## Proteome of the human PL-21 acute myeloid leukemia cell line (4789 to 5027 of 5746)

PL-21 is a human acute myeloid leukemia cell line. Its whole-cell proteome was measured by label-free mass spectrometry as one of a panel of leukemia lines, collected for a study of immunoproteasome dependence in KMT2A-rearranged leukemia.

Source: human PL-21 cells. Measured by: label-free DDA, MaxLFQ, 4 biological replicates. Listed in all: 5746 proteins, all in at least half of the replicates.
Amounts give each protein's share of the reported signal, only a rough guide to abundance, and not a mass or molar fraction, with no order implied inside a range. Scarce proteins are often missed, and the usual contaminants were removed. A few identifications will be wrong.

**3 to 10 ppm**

* AACS
* AAMDC
* AFF1
* AK4
* ALG3
* ALKBH2
* AMDHD2
* ANK2
* ANKZF1
* APOL2
* ARHGAP26
* ARHGAP27
* ARID4A
* ARK2N
* ARL14EP
* ARL6IP6
* ARMH3
* ATF7
* ATG16L1
* ATP8B4
* ATPAF2
* ATXN7L3B
* B3GALT6
* B3GLCT
* BCL10
* BET1L
* BNIP2
* BORCS5
* BPGM
* BRMS1
* C3orf38
* CAAP1
* CAMK2D
* CAMKK2
* CC2D1B
* CCDC90B
* CD46
* CDA
* CDC42EP3
* CDIN1
* CEBPG
* CENPH
* CENPM
* CENPU
* CEP250
* CHAC2
* CHCHD6
* CHST12
* CIR1
* CIZ1
* CLYBL
* COL18A1
* COMMD6
* COQ3
* COQ6
* COQ7
* CRBN
* CRCP
* CSPP1
* CYFIP1
* CYTH1
* DAPK3
* DCAF11
* DERPC
* DGAT1
* DMAC2
* DPH1
* DSCC1
* DST
* DUS2
* EEF1AKMT1
* EHD3
* EIF2AK4
* EMC4
* EOGT
* ERCC1
* ERCC4
* ERLEC1
* EXTL2
* EYA3
* FAM120B
* FAM234A
* FBXO4
* FCF1
* FHIP2A
* FPGS
* FUT4
* GALNT3
* GALT
* GFER
* GIPC1
* GMEB1
* GMNN
* GTF2H4
* GUF1
* H7C417 – CRAL-TRIO domain-containing protein
* HELB
* IFNGR1
* IPO13
* JMJD1C
* KANSL3
* KATNB1
* KBTBD8
* KCTD5
* KDM5A
* KDM5B
* KIAA0319L
* KMT2B
* LAMTOR4
* LDLR
* LRMDA
* LRRC41
* LRSAM1
* LYRM4
* MALT1
* MAPT
* MARCHF5
* MBD1
* MED20
* MED9
* MGAT1
* MICALL1
* MIS18A
* MKNK1
* MMGT1
* MON1B
* MPHOSPH6
* MPP7
* MRFAP1
* MRPL32
* MTHFS
* MTHFSD
* MTMR3
* MTMR9
* MZT2A
* NAA35
* NANP
* NCBP2AS2
* NEPRO
* NF2
* NFIC
* NKIRAS2
* NPRL2
* NRAS
* NRF1
* NRROS
* NSL1
* NSMCE4A
* OSBPL11
* PAK4
* PDE4DIP
* PEX16
* PIAS4
* PKMYT1
* PLCB1
* PMS1
* POLB
* POLR2K
* POLR3F
* POMK
* POP4
* PPCDC
* PPP2CB
* PRDM2
* PRKD2
* PRPF18
* PRR11
* PRR12
* PTGR2
* PURB
* PXN
* RAB24
* RAB4B
* RAD54L2
* RBM45
* RFXAP
* RNF123
* RPAP2
* RPS6KB2
* RRM2B
* SBF1
* SCRN2
* SGK3
* SH3BP5L
* SIRT1
* SIRT5
* SLC12A6
* SLC12A9
* SLC15A4
* SLC30A9
* SLC35F6
* SLC39A6
* SLC5A6
* SMYD3
* SNRNP27
* SNX15
* SP110
* SPRY2
* SS18
* STX11
* STX17
* TAF8
* TANGO6
* TAOK1
* TBP/TBPL2
* TCP11L1
* THG1L
* TIMM10B
* TMBIM6
* TMEM164
* TMEM245
* TMEM259
* TNS3
* TOP3A
* TRAPPC10
* TRIM38
* TRUB1
* TSEN2
* TSEN34
* TSEN54
* TTC28
* TTC38
* TTYH3
* TUBA8
* TYW1/TYW1B
* UBAC1
* UBIAD1
* UQCC4
* UXS1
* VKORC1
* VTI1A
* WDR41
* YY1AP1
* ZCCHC9
* ZDHHC20
* ZDHHC3
* ZFAND5
* ZNF592
* ZNHIT6